# Caenorhabditis elegans cdh-7 CaDHerin family [O62328]

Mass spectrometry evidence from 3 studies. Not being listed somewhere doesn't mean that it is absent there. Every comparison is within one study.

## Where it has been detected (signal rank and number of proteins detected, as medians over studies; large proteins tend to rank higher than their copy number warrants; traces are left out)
larva	no. 2000 of 3300 (1 study)
young adult	no. 3100 of 4900 (1 study)

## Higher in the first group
L3 larvae (exiting dauer) vs dauer larvae, in whole daf-2(e1370) mutant Caenorhabditis elegans larvae: quantified only in L3 larva (n=3)

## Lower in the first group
cisplatin (300 ug/ml, 6 h) vs untreated, in sek-1 mutants, in 1-day-old adult Caenorhabditis elegans sek-1 mutant worms: 1.7x (n=4)